**Met-Arg**

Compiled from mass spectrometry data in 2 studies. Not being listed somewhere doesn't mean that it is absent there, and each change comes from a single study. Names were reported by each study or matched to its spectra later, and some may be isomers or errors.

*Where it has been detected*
• jejunum lumen (Homo sapiens)  1 study
• cecal contents (Mus musculus)  1 study
• large intestine contents (Mus musculus)  1 study
• large intestine contents (Mus musculus with Eggerthella lenta)  1 study
• small intestine contents (Mus musculus)  1 study
• small intestine contents (Mus musculus with Eggerthella lenta)  1 study